# THO5B, THO complex subunit 5B, Arabidopsis thaliana

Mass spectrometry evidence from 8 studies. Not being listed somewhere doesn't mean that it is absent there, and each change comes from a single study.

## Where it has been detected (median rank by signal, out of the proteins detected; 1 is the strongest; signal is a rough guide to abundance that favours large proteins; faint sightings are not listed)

* whole plant | #4100 of 10000 (1 study)
* seedling | #3600 of 5400 (2 studies, 3300 to 3900)

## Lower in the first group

* seeds of Arabidopsis thaliana accession Cvi-0 | imbibed (48 h) vs after-ripened seeds, monosomal fraction | 3.2x (n=3)
* Arabidopsis thaliana Col-0 plants | nitrogen starvation vs control with nitrogen | 5.5x (n=4)
* Arabidopsis thaliana plants | nitrogen starvation vs control with nitrogen, in atg5 knockout | 71x (n=4)

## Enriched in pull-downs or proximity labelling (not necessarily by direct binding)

* streptavidin pull-downs from 10-day-old Arabidopsis thaliana seedlings | ACINUS-TurboID vs TurboID-YFP control | 4.5x (n=3)
* streptavidin pull-downs from 10-day-old Arabidopsis thaliana seedlings | PININ-TurboID vs TurboID-YFP control | 13x (n=3)
* streptavidin pull-downs from biotin-treated Arabidopsis thaliana seedlings expressing TurboID fusions | RSB-TurboID pull-down vs YFP-TurboID control | 2.6x (n=3)
* streptavidin pull-downs from 7-day-old Arabidopsis thaliana seedlings expressing TurboID-Venus-ROP6 vs streptavidin pull-downs from 7-day-old Arabidopsis thaliana seedlings expressing TurboID-YFP | TurboID-ROP6 pull-down vs TurboID-YFP alone, both mock-treated | quantified only in ROP6 mock (n=3)